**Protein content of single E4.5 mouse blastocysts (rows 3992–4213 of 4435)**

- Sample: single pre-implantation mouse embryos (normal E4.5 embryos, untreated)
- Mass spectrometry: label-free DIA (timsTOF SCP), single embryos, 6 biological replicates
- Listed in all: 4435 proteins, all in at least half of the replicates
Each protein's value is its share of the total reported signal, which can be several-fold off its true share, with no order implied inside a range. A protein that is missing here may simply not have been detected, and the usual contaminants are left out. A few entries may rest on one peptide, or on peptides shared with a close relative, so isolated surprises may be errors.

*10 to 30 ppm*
- Aaas
- Abcd1
- Abhd4
- Acd
- Akap9
- Ankzf1
- Arfrp1
- Bckdhb
- Cnnm4
- Cobl
- Coq8a
- Daxx
- Ddx24
- Depdc5
- Dhrsx
- Dhx38
- Dnajc10
- Elmo3
- Elp3
- Ep400
- Ercc6l
- Ergic1
- Exog
- Fam83g
- Fbp1
- Foxred1
- Gatb
- Gpatch1
- Hdac3
- L1cam
- Lefty2/Lefty1
- Lztfl1
- Mapre3
- Med15
- Mknk1
- Mlst8
- Mmgt2
- Mrpl3
- Mrpl49
- Mtmr2
- Mtnap1
- Mvb12a
- Myo1b
- Ndufb6
- Ndufs8
- Nf2
- Nfyb
- Nop58
- Nudt16l1
- Orc1
- Pakap
- Pank3
- Pex13
- Pias4
- Pnpla6
- Pptc7
- Prkcd
- Prpf38a
- Rassf8
- Rdh14
- Scamp1
- Scaper
- Scrn2
- Sdr39u1
- Slc25a10
- Smarcd1
- Srbd1
- Stx16
- Svil
- Tbk1
- Tfdp1
- Trub2
- Tsen2
- Tsr3
- Ubash3b
- Usp38
- Zfyve21
- Zfyve26
- Znf687

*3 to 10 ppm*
- 2410004B18Rik
- Abcb7
- Abhd6
- Acbd5
- Acox1
- Ado
- Aldh3a2
- Ano6
- Ap4s1
- Appl2
- Arhgap18
- Arhgap8
- Atg101
- Atrip
- Banf1
- Casp9
- Ccnk
- Cebpz
- Cecr2
- Cenph
- Chd8
- Cib1
- Cnot7
- Coq4
- Crat
- Custos
- Dock7
- Dph2
- Dppa2
- Ech1
- Eef1akmt1
- Enpp7/Enpp4
- Epb41l5
- Etnk1
- Evpl
- Fgfr2
- Fis1
- Gab2
- Gins1
- Gmeb2
- Gnb1l
- Golph3
- Gpn1
- Grk6
- Gtf2h3
- Gtpbp3
- Hdac2
- Hsd17b14
- Htt
- Inava
- Ing3
- Inpp1
- Ints5
- Isca1
- Kank1
- Klf13
- Kti12
- Limd1
- Lonp2
- Luc7l3
- Lxn
- Lyplal1
- Mark3
- Mocs2
- Mospd1
- Mrpl47
- Mrpl48
- Mrps15
- Mthfsl
- Mtmr7
- Ndufa11
- Nek6
- Nek7
- Nsdhl
- Nup210
- Odf2
- Ofd1
- Osbpl2
- Pacsin3
- Pag1
- Parp2
- Pex26
- Phf14
- Phf8
- Plch2
- Plekhg5
- Poglut1
- Poglut3
- Pold4
- Ppp2r5c
- Prkag1
- Psmg2
- Psmg3
- Pttg1ip
- Q5EBG8 (Uncharacterized protein C1orf50 homolog)
- Rabl2
- Rassf7
- Rfc3
- Rhpn2
- Rpl7l1
- Rpp40
- Scaf4
- Scfd2
- Sdcbp
- Sec62
- Selenbp2
- Serpinb6b
- Serpine2
- Sirt5
- Slc25a11
- Slc25a12
- Slc35a4
- Slirp
- Smpdl3a
- Sp2
- Sra1
- Ssbp3
- Stard4
- Stat1
- Suds3
- Susd6
- Tab3
- Tatdn1
- Tbc1d2
- Tfap2c
- Tmed1
- Tmem167a
- Tmem59
- Tmx4
- Tnip1
- Trmt1l
- Txndc11
- Uevld
- Usp16
- Uxt
- Vps33b
- Vps8
- Wdr13
- Xpa
- Yju2
- Zfand2b
- Zfp384
- Zwint